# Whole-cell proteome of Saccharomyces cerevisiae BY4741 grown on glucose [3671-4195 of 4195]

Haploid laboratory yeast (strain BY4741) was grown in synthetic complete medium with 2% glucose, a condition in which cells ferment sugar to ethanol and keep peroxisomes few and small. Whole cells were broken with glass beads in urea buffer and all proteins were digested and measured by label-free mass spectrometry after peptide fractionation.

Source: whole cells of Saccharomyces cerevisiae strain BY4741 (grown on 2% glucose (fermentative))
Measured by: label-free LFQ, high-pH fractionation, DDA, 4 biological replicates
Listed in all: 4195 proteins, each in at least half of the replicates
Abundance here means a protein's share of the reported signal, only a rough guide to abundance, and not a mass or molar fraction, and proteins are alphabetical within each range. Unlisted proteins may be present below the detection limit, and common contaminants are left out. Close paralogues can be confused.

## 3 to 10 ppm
AAR2, A1 cistron-splicing factor AAR2
ACK1, Activator of C kinase protein 1
AFT1, Iron-regulated transcriptional activator AFT1
AIF1, Apoptosis-inducing factor 1
AIM11, Altered inheritance of mitochondria protein 11
ALG8, Dolichyl pyrophosphate Glc1Man9GlcNAc2 alpha-1,3-glucosyltransferase
ALR1, Magnesium transporter ALR1
ALT2, Inactive alanine aminotransferase
ALY2, Arrestin-related trafficking adapter 3
AMD2, Probable amidase
ANT1, Peroxisomal adenine nucleotide transporter 1
ANY1, Scramblase ANY1
APC1, Anaphase-promoting complex subunit 1
APC4, Anaphase-promoting complex subunit 4
APC5, Anaphase-promoting complex subunit 5
APN2, DNA-(apurinic or apyrimidinic site) endonuclease 2
ARE1, Sterol O-acyltransferase 1
ART10, Arrestin-related trafficking adapter 10
ASA1, ASTRA-associated protein 1
ASH1, Transcriptional regulatory protein ASH1
ATG16, Autophagy protein 16
ATG17, Autophagy-related protein 17
ATG19, Autophagy-related protein 19
ATG22, Autophagy-related protein 22
ATG40, Autophagy-related protein 40
ATP25, ATPase synthesis protein 25, mitochondrial
ATS1, Protein KTI13
AUR1, Inositol phosphorylceramide synthase catalytic subunit AUR1
AVT3, Vacuolar amino acid transporter 3
AXL1, Putative protease AXL1
AXL2, Axial budding pattern protein 2
BAS1, Myb-like DNA-binding protein BAS1
BCK1, Serine/threonine-protein kinase BCK1/SLK1/SSP31
BDP1, Transcription factor TFIIIB component B''
BDS1, Alkyl/aryl-sulfatase BDS1
BEM4, GTPase-GDP dissociation stimulator BEM4
BER1, SRR1-like protein BER1
BET5, Trafficking protein particle complex subunit BET5
BI2, Cytochrome b mRNA maturase bI2
BIR1, Chromosomal passenger complex protein BIR1
BIT2, Probable target of rapamycin complex 2 subunit BIT2
BMT5, 25S rRNA (uridine(2634)-N(3))-methyltransferase
BOI1, BEM1-interacting protein 1
BOL1, BolA-like protein 1
BOL2, BolA-like protein 2
BOP2, Protein BOP2
BRN1, Condensin complex subunit 2
BRR6, Nucleus export protein BRR6
BTS1, Geranylgeranyl pyrophosphate synthase BTS1
BUB3, Spindle assembly checkpoint protein BUB3
BUD21, U3 small nucleolar RNA-associated protein 16
BUD23, 18S rRNA (guanine(1575)-N(7))-methyltransferase
BUD4, Bud site selection protein 4
BUR2, Protein BUR2
CAF130, Protein CAF130
CBS2, Cytochrome B translational activator CBS2
CCM1, Mitochondrial 15S rRNA processing factor CCM1
CCZ1, Vacuolar fusion protein CCZ1
CDC15, Cell division control protein 15
CDC16, Anaphase-promoting complex subunit CDC16
CDC23, Anaphase-promoting complex subunit CDC23
CDH1, APC/C activator protein CDH1
CHL1, ATP-dependent DNA helicase CHL1
CHS1, Chitin synthase 1
CLA4, Serine/threonine-protein kinase CLA4
COA4, Cytochrome oxidase assembly factor 4
CPR8, Peptidyl-prolyl cis-trans isomerase CYP8
CRT10, Protein CRT10
CSI1, Cop9 signalosome-interactor 1
CTA1, Peroxisomal catalase A
CTF18, Chromosome transmission fidelity protein 18
CTK2, CTD kinase subunit beta
CTM1, Cytochrome c lysine N-methyltransferase 1
CUP9, Homeobox protein CUP9
CUS2, Cold sensitive U2 snRNA suppressor 2
CWC22, Pre-mRNA-splicing factor CWC22
CWC23, Pre-mRNA-splicing factor CWC23
CYK3, Cytokinesis protein 3
DAD2, DASH complex subunit DAD2
DBF2, Cell cycle protein kinase DBF2
DCG1, Protein DCG1
DHR2, Probable ATP-dependent RNA helicase DHR2
DLS1, Protein DLS1
DMA1, E3 ubiquitin-protein ligase DMA1
EAF7, Chromatin modification-related protein EAF7
EAR1, Protein EAR1
EAT1, Ethanol acetyltransferase 1
EBS1, Nonsense-mediated mRNA decay factor EBS1
ECM9, Protein ECM9
EFM3, Protein-lysine N-methyltransferase EFM3
EMI1, Early meiotic induction protein 1
ERG29, Ergosterol biosynthesis protein 29
ERP5, Protein ERP5
ESBP6, Uncharacterized transporter ESBP6
ESC2, Protein ESC2
EUC1, Transcription factor-like protein EUC1
EXO5, Exonuclease V, mitochondrial
FAA2, Long-chain-fatty-acid--CoA ligase 2
FAF1, Protein FAF1
FAP1, FKBP12-associated protein 1
FAR10, Factor arrest protein 10
FBP1, Fructose-1,6-bisphosphatase
FCF1, rRNA-processing protein FCF1
FLC2, Flavin carrier protein 2
FMP23, Protein FMP23, mitochondrial
FPS1, Glycerol uptake/efflux facilitator protein
FTH1, Iron transporter FTH1
FUN26, Nucleoside transporter FUN26
FZO1, Mitofusin FZO1
GAL3, Protein GAL3
GET1, Golgi to ER traffic protein 1
GLD1, Golgi/endosome-localized DSC protein 1
GNP1, High-affinity glutamine permease
GPI11, Glycosylphosphatidylinositol anchor biosynthesis protein 11
GPI13, GPI ethanolamine phosphate transferase 3
GPI15, Phosphatidylinositol N-acetylglucosaminyltransferase subunit GPI15
GRR1, SCF E3 ubiquitin ligase complex F-box protein GRR1
GUF1, Translation factor GUF1, mitochondrial
HAP3, Transcriptional activator HAP3
HOB2, Protein YPR117W
HOS2, Probable histone deacetylase HOS2
HOT1, High-osmolarity-induced transcription protein 1
HPA2, Histone acetyltransferase HPA2
HRT3, F-box protein HRT3
HSL1, Probable serine/threonine-protein kinase HSL1
HUA2, Protein HUA2
HYM1, Protein HYM1
IMA1, Oligo-1,6-glucosidase IMA1
IMA2, Oligo-1,6-glucosidase IMA2
IMP2, Mitochondrial inner membrane protease subunit 2
INP1, Inheritance of peroxisomes protein 1
IRC5, Uncharacterized ATP-dependent helicase IRC5
IRC6, Increased recombination centers protein 6
IRE1, Serine/threonine-protein kinase/endoribonuclease IRE1
ISA1, Iron-sulfur assembly protein 1
ISR1, Serine/threonine-protein kinase ISR1
ISY1, Pre-mRNA-splicing factor ISY1
JLP2, Protein JLP2
KCC4, Probable serine/threonine-protein kinase KCC4
KIP3, Kinesin-like protein KIP3
KRE28, Outer kinetochore KNL1 complex subunit KRE28
KRE6, Beta-glucan synthesis-associated protein KRE6
KTD1, Protein-toxin resistance protein KTD1
KXD1, Biogenesis of lysosome-related organelles complex 1 subunit KXD1
LCD1, DNA damage checkpoint protein LCD1
LEU5, Mitochondrial carrier protein LEU5
LIN1, Protein LIN1
LRS4, Monopolin complex subunit LRS4
LSB6, Phosphatidylinositol 4-kinase LSB6
LST4, Protein LST4
LTO1, Protein LTO1
LYP1, Lysine-specific permease
MAG2, E3 ubiquitin-protein ligase MAG2
MAL12/MAL32, Alpha-glucosidase MAL12
MCM16, Inner kinetochore subunit MCM16
MCM21, Inner kinetochore subunit MCM21
MCM22, Inner kinetochore subunit MCM22
MDJ2, Mitochondrial DnaJ homolog 2
MDM34, Mitochondrial distribution and morphology protein 34
MED2, Mediator of RNA polymerase II transcription subunit 2
MED6, Mediator of RNA polymerase II transcription subunit 6
MET4, Transcriptional activator of sulfur metabolism MET4
MFB1, Mitochondrial F-box protein MFB1
MIM1, Mitochondrial import protein 1
MKK1, MAP kinase kinase MKK1/SSP32
MME1, Mitochondrial magnesium exporter 1
MMP1, S-methylmethionine permease 1
MMS21, E3 SUMO-protein ligase MMS21
MMT1, Mitochondrial metal transporter 1
MNL2, Putative endoplasmic reticulum mannosidase MNL2
MOB2, CBK1 kinase activator protein MOB2
MPA43, Protein MPA43
MPT5, Suppressor protein MPT5
MRC1, Mediator of replication checkpoint protein 1
MRF1, Peptide chain release factor 1, mitochondrial
MRS2, Magnesium transporter MRS2, mitochondrial
MRX1, MIOREX complex component 1
MRX10, MIOREX complex component 10
MRX4, MIOREX complex component 4
MRX7, MIOREX complex component 7
MSA1, G1-specific transcription factors activator MSA1
MSB1, Morphogenesis-related protein MSB1
MSB2, Signaling mucin MSB2
MSH1, DNA mismatch repair protein MSH1, mitochondrial
MSM1, Methionine--tRNA ligase, mitochondrial
MSN1, Protein MSN1
MSS18, Protein MSS18
MSS4, Phosphatidylinositol 4-phosphate 5-kinase MSS4
MTM1, Mitochondrial carrier protein MTM1
MTW1, Kinetochore-associated protein MTW1
MUM2, Protein MUM2
NAT4, N-alpha-acetyltransferase 40
NBP1, NAP1-binding protein
NCA3, Beta-glucosidase-like protein NCA3, mitochondrial
NCE103, Carbonic anhydrase
NGL3, Probable RNA exonuclease NGL3
NNF1, Kinetochore-associated protein NNF1
NNK1, Nitrogen network kinase 1
NOP53, Ribosome biogenesis protein NOP53
NPP1, Ectonucleotide pyrophosphatase/phosphodiesterase 1
NSE3, Non-structural maintenance of chromosome element 3
NTR2, Pre-mRNA-splicing factor NTR2
NUR1, Nuclear rim protein 1
OAF1, Oleate-activated transcription factor 1
OAR1, 3-oxoacyl-[acyl-carrier-protein] reductase
OCA2, Tyrosine-protein phosphatase-like protein OCA2
OKP1, Inner kinetochore subunit OKP1
OLE1, Acyl-CoA desaturase 1
ORC1, Origin recognition complex subunit 1
ORC2, Origin recognition complex subunit 2
ORC5, Origin recognition complex subunit 5
OSW7, Outer spore wall protein 7
PAC2, Protein PAC2
PCD1, Peroxisomal coenzyme A diphosphatase 1, peroxisomal
PCL8, PHO85 cyclin-8
PEF1, Peflin
PEP3, Vacuolar membrane protein PEP3
PEP7, Vacuolar segregation protein PEP7
PET100, Protein PET100, mitochondrial
PET8, Putative mitochondrial carrier protein PET8
PEX11, Peroxisomal membrane protein PMP27
PEX17, Peroxisomal membrane protein PEX17
PEX31, Peroxisomal membrane protein PEX31
PEX5, Peroxisomal targeting signal receptor
PEX8, Peroxisomal biogenesis factor 8
PGS1, CDP-diacylglycerol--glycerol-3-phosphate 3-phosphatidyltransferase
PHO80, PHO85 cyclin PHO80
PHO84, Inorganic phosphate transporter PHO84
PML39, Pre-mRNA leakage protein 39
PNT1, Pentamidine resistance factor, mitochondrial
POP3, Ribonucleases P/MRP protein subunit POP3
POP4, RNases MRP/P 32.9 kDa subunit
POP5, Ribonuclease P/MRP protein subunit POP5
POP6, Ribonucleases P/MRP protein subunit POP6
POP7, Ribonucleases P/MRP protein subunit POP7
PPH3, Serine/threonine-protein phosphatase 4 catalytic subunit
PPN2, Zinc-dependent endopolyphosphatase
PPZ2, Serine/threonine-protein phosphatase PP-Z2
PRI2, DNA primase large subunit
PRP11, Pre-mRNA-splicing factor PRP11
PRP31, Pre-mRNA-processing factor 31
PSR2, Probable phosphatase PSR2
PTR3, SPS-sensor component PTR3
PUT1, Proline dehydrogenase, mitochondrial
RAD26, DNA repair and recombination protein RAD26
RAX1, Bud site selection protein RAX1
RCR1, Protein RCR1
RCY1, Recyclin-1
RDS2, Regulator of drug sensitivity 2
REX4, RNA exonuclease 4
RFX1, RFX-like DNA-binding protein RFX1
RGA1, Rho-type GTPase-activating protein 1
RIB7, 2,5-diamino-6-ribosylamino-4(3H)-pyrimidinone 5'-phosphate reductase
RIF1, Telomere length regulator protein RIF1
RIM13, Calpain-like protease 1
RKM2, Ribosomal lysine N-methyltransferase 2
RKM3, Ribosomal lysine N-methyltransferase 3
RKM5, Ribosomal lysine N-methyltransferase 5
RLF2, Chromatin assembly factor 1 subunit A
RNT1, Ribonuclease 3
ROM2, RHO1 GDP-GTP exchange protein 2
RPC31, DNA-directed RNA polymerase III subunit RPC7
RPN4, Protein RPN4
RRN11, RNA polymerase I-specific transcription initiation factor RRN11
RRP36, rRNA biogenesis protein RRP36
RSA1, Ribosome assembly 1 protein
RSF1, Respiration factor 1
RSM22, Ribosome assembly protein RSM22, mitochondrial
RTT109, Histone acetyltransferase RTT109
SAN1, Protein SAN1
SAS3, Histone acetyltransferase SAS3
SAS4, Something about silencing protein 4
SAT4, Serine/threonine-protein kinase HAL4/SAT4
SAY1, Steryl acetyl hydrolase 1
SBE22, Protein SBE22
SCD5, Protein SCD5
SEN34, tRNA-splicing endonuclease subunit SEN34
SET1, Histone-lysine N-methyltransferase, H3 lysine-4 specific
SFL1, Flocculation suppression protein
SGA1, Glucoamylase, intracellular sporulation-specific
SGD1, Suppressor of glycerol defect protein 1
SHE9, Sensitive to high expression protein 9, mitochondrial
SHH4, Mitochondrial inner membrane protein SHH4
SKP2, F-box protein SKP2
SLI1, N-acetyltransferase SLI1
SLM2, Phosphatidylinositol 4,5-bisphosphate-binding protein SLM2
SLM5, Asparagine--tRNA ligase, mitochondrial
SLN1, Osmosensing histidine protein kinase SLN1
SLP1, Uncharacterized protein SLP1
SNG1, Nitrosoguanidine resistance protein SNG1
SNT309, Pre-mRNA-splicing factor SNT309
SOV1, Protein SOV1, mitochondrial
SPC105, Outer kinetochore KNL1 complex subunit SPC105
SPO7, Sporulation-specific protein SPO7
SPP41, Protein SPP41
SPT2, Protein SPT2
SPT23, Protein SPT23
SQS1, Protein SQS1
SRF1, Regulator of phospholipase D SRF1
SRL2, Protein SRL2
SSF2, Ribosome biogenesis protein SSF2
SSH4, Protein SSH4
SSY5, SPS-sensor serine protease component SSY5
STB1, Protein STB1
STB2, Protein STB2
STB4, Probable transcriptional regulatory protein STB4
STE5, Protein STE5
SWC3, SWR1-complex protein 3
SWC5, SWR1-complex protein 5
SWD3, COMPASS component SWD3
SWI4, Regulatory protein SWI4
SWR1, Helicase SWR1
TAF13, Transcription initiation factor TFIID subunit 13
TAX4, Protein TAX4
TDP1, Tyrosyl-DNA phosphodiesterase 1
TFC8, Transcription factor tau 60 kDa subunit
TGL2, Triacylglycerol lipase 2
TMA16, Translation machinery-associated protein 16
TMA23, Protein TMA23
TMC1, AN1-type zinc finger protein TMC1
TOD6, Transcriptional regulatory protein TOD6
TOF2, Topoisomerase 1-associated factor 2
TOP3, DNA topoisomerase 3
TOS3, Serine/threonine-protein kinase TOS3
TPC1, Mitochondrial thiamine pyrophosphate carrier 1
TRM13, tRNA:m(4)X modification enzyme TRM13
TTI1, TEL2-interacting protein 1
TUS1, Rho1 guanine nucleotide exchange factor TUS1
UBX6, UBX domain-containing protein 6
UGA3, Transcriptional activator protein UGA3
UGX2, Protein UGX2
UME6, Transcriptional regulatory protein UME6
UTP11, U3 small nucleolar RNA-associated protein 11
UTR2, Congo red hypersensitive protein 2
VAB2, Biogenesis of lysosome-related organelles complex 1 subunit VAB2
VHS1, Serine/threonine-protein kinase VHS1
VPS20, Vacuolar protein sorting-associated protein 20
VPS72, Vacuolar protein sorting-associated protein 72
WHI5, G1-specific transcriptional repressor WHI5
YAT1, Putative mitochondrial carnitine O-acetyltransferase
YBR062C, Uncharacterized RING finger protein YBR062C
YBR285W, Putative uncharacterized protein YBR285W
YCS4, Condensin complex subunit 1
YDL177C, IMPACT family member YDL177C
YDL183C, Uncharacterized protein YDL183C
YDL199C, Putative metabolite transport protein YDL199C
YDL206W, Putative cation exchanger YDL206W
YDR131C, F-box protein YDR131C
YDR461C-A, Uncharacterized protein YDR461C-A
YDR541C, Putative uncharacterized oxidoreductase YDR541C
YEA6, Mitochondrial nicotinamide adenine dinucleotide transporter 2
YER130C, Zinc finger protein YER130C
YGR053C, Uncharacterized protein YGR053C
YHC1, U1 small nuclear ribonucleoprotein C
YHR210C, Uncharacterized isomerase YHR210C
YIH1, Protein IMPACT homolog
YJR011C, Uncharacterized protein YJR011C
YKL075C, Uncharacterized protein YKL075C
YKL133C, Protein MRG3-like
YLR278C, Uncharacterized transcriptional regulatory protein YLR278C
YLR283W, Uncharacterized protein YLR283W, mitochondrial
YLR407W, Uncharacterized protein YLR407W
YML037C, Uncharacterized protein YML037C
YMR181C, Uncharacterized protein YMR181C
YMR206W, Uncharacterized protein YMR206W
YMR253C, Uncharacterized membrane protein YMR253C
YMR265C, Uncharacterized protein YMR265C
YNG2, Chromatin modification-related protein YNG2
YNL092W, Carnosine N-methyltransferase
YNL165W, Uncharacterized protein YNL165W
YNL234W, Uncharacterized globin-like protein YNL234W
YNR048W, Phospholipid-transporting ATPase accessory subunit CRF1
YOR296W, Uncharacterized protein YOR296W
YPC1, Alkaline ceramidase YPC1
YPL109C, ABC1 family protein YPL109C, mitochondrial
YPL150W, Putative serine/threonine-protein kinase YPL150W
YPL229W, Uncharacterized protein YPL229W
YPR153W, Uncharacterized protein YPR153W
YPS7, Aspartic proteinase yapsin-7
YPT11, GTP-binding protein YPT11
YSP2, Membrane-anchored lipid-binding protein YSP2
YUR1, Probable mannosyltransferase YUR1
ZDS2, Protein ZDS2
ZRG8, Zinc-regulated protein 8

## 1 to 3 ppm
AME1, Inner kinetochore subunit AME1
ARO10, Transaminated amino acid decarboxylase
ART5, Arrestin-related trafficking adapter 5
ATG32, Autophagy-related protein 32
ATG39, Autophagy-related protein 39
ATG5, Autophagy protein 5
AVT4, Vacuolar amino acid transporter 4
BIG1, Protein BIG1
BUD5, Bud site selection protein 5
CIN5, AP-1-like transcription factor YAP4
CIN8, Kinesin-like protein CIN8
COX16, Cytochrome c oxidase assembly protein COX16, mitochondrial
CRC1, Mitochondrial carnitine carrier
CSS3, Secreted protein CSS3
CUE2, Endonuclease CUE2
DAL82, Protein DAL82
DAS1, F-box protein DAS1
DSF2, Protein DSF2
DSS4, Protein DSS4
ECM3, Protein ECM3
ECM5, Protein ECM5
EEB1, Medium-chain fatty acid ethyl ester synthase/esterase 1
EFM2, Protein-lysine N-methyltransferase EFM2
ERP3, Protein ERP3
FRQ1, Calcium-binding protein NCS-1
GAP1, General amino-acid permease GAP1
GAT2, Protein GAT2
GEP5, Genetic interactor of prohibitin 5, mitochondrial
GIS3, Protein GIS3
GPI10, GPI mannosyltransferase 3
GPI12, N-acetylglucosaminyl-phosphatidylinositol de-N-acetylase
GYP8, GTPase-activating protein GYP8
HOS1, Histone deacetylase HOS1
HUA1, Proline-rich protein HUA1
IBD2, Protein IBD2
ICL2, Mitochondrial 2-methylisocitrate lyase ICL2
IRC3, Putative ATP-dependent helicase IRC3
JHD2, Histone demethylase JHD2
JJJ2, J protein JJJ2
KAR3, Kinesin-like protein KAR3
LTE1, Guanine nucleotide exchange factor LTE1
MDM36, Mitochondrial distribution and morphology protein 36
MET30, F-box protein MET30
MGL2, Monoacylglycerol lipase
MGS1, DNA-dependent ATPase MGS1
MIP1, DNA polymerase gamma
MOH1, Protein yippee-like MOH1
MPC1, Mitochondrial pyruvate carrier 1
MPC2, Mitochondrial pyruvate carrier 2
MPS2, Monopolar spindle protein 2
MST28/MST27, Multicopy suppressor of SEC21 protein 28
NBL1, N-terminal-borealin-like protein
NSE4, Non-structural maintenance of chromosome element 4
NUD1, Protein NUD1
PHO87, Inorganic phosphate transporter PHO87
PHO90, Low-affinity phosphate transporter PHO90
POX1, Acyl-coenzyme A oxidase
PTP3, Tyrosine-protein phosphatase 3
PUS6, tRNA pseudouridine(31) synthase
PUS9, tRNA pseudouridine(32) synthase, mitochondrial
PXA1, Peroxisomal long-chain fatty acid import protein 2
PXR1, Protein PXR1
RAD28, Radiation-sensitive protein 28
RAD5, DNA repair protein RAD5
RIM8, pH-response regulator protein palF/RIM8
RNH202, Ribonuclease H2 subunit B
RNR3, Ribonucleoside-diphosphate reductase large chain 2
ROM1, RHO1 GDP-GTP exchange protein 1
RPO41, DNA-directed RNA polymerase, mitochondrial
RRG7, Required for respiratory growth protein 7, mitochondrial
RRT14, Regulator of rDNA transcription protein 14
RTR2, RNA polymerase II subunit B1 CTD phosphatase RTR2
SCC4, MAU2 chromatid cohesion factor homolog
SCS22, Vesicle-associated membrane protein-associated protein SCS22
SDT1, Suppressor of disruption of TFIIS
SEN54, tRNA-splicing endonuclease subunit SEN54
SFK1, Protein SFK1
SHO1, High osmolarity signaling protein SHO1
SKS1, Serine/threonine-protein kinase SKS1
SLD5, DNA replication complex GINS protein SLD5
SLG1, Protein SLG1
SLM3, Mitochondrial tRNA-specific 2-thiouridylase 1
SPG1, Stationary phase gene 1 protein
SPP1, COMPASS component SPP1
SSN2, Mediator of RNA polymerase II transcription subunit 13
SSN3, Meiotic mRNA stability protein kinase SSN3
STL1, Sugar transporter STL1
SWC7, SWR1-complex protein 7
TAD3, tRNA-specific adenosine deaminase subunit TAD3
TAM41, Phosphatidate cytidylyltransferase, mitochondrial
TBS1, Uncharacterized transcriptional regulatory protein TBS1
TPP1, Polynucleotide 3'-phosphatase
TRE2, Putative zinc metalloprotease TRE2
TSC11, Target of rapamycin complex 2 subunit TSC11
TTI2, TEL2-interacting protein 2
VIR1, Protein virilizer
VPS38, Vacuolar protein sorting-associated protein 38
YDL157C, Uncharacterized protein YDL157C, mitochondrial
YDR444W, Putative lipase YDR444W
YEL1, Guanine-nucleotide exchange factor YEL1
YHL017W, Uncharacterized membrane protein YHL071W
YIA6, Mitochondrial nicotinamide adenine dinucleotide transporter 1
YIL161W, Uncharacterized protein YIL161W
YJL218W, Putative acetyltransferase YJL218W
YLR326W, Uncharacterized membrane protein YLR326W
YNL144C, Uncharacterized protein YNL144C
YOS1, Protein transport protein YOS1
YPL108W, Uncharacterized protein YPL108W
YPL191C, Ubiquitin carboxyl-terminal hydrolase MIY1
YRR1, Zinc finger transcription factor YRR1

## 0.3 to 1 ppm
ATG34, Autophagy-related protein 34
CHA4, Activatory protein CHA4
FLC1, Flavin carrier protein 1
GRX6, Monothiol glutaredoxin-6
HAL9, Halotolerance protein 9
JEN1, Carboxylic acid transporter protein homolog
MDM32, Mitochondrial distribution and morphology protein 32
MRX6, MIOREX complex component 6
MTO1, Mitochondrial translation optimization protein 1
NTG2, Endonuclease III homolog 2
PAD1, Flavin prenyltransferase PAD1, mitochondrial
PEX27, Peroxisomal membrane protein PEX27
PHM7, Phosphate metabolism protein 7
PSF3, DNA replication complex GINS protein PSF3
RAD57, DNA repair protein RAD57
RAD59, DNA repair protein RAD59
RDS3, Pre-mRNA-splicing factor RDS3
RIM4, Meiotic activator RIM4
SHE1, Mitotic spindle-associated protein SHE1
SPC72, Gamma tubulin complex adapter SPC72
UAF30, Upstream activation factor subunit UAF30
VPS71, Vacuolar protein sorting-associated protein 71
YPL113C, Putative 2-hydroxyacid dehydrogenase YPL113C

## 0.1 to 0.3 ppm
CIT3, Citrate synthase 3, mitochondrial
ELA1, Elongin-A
LPX1, Peroxisomal membrane protein LPX1
MLH2, DNA mismatch repair protein MLH2
PDR10, ATP-dependent permease PDR10
TCA17, TRAPP-associated protein TCA17
WAR1, Weak acid resistance protein 1
YLR281C, Uncharacterized peptide chain release factor-like protein YLR281C, mitochondrial